# Plasmodium falciparum PF3D7_0520700, CDC73 domain-containing protein, putative

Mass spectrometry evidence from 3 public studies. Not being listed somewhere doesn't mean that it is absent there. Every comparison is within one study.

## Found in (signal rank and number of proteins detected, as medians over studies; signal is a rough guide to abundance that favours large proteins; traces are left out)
  cultured cells	#1200 of 3800 (2 studies, 650 to 1800)
  gametocytes	#1400 of 4300 (1 study)
  asexual blood stage (Plasmodium falciparum with Homo sapiens)	#2800 of 5900 (1 study)